**LOC100499742, 60S ribosomal protein L31, Glycine max [C6SW35]**

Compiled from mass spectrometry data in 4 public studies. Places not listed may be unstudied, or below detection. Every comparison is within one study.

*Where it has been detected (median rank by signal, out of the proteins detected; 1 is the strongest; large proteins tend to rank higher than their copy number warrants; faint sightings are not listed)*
• tofu	no. 360 of 1300 (1 study)
• seed	no. 680 of 3500 (1 study)
• alternative protein food	no. 920 of 4300 (1 study)
• leaf	no. 2600 of 7200 (1 study)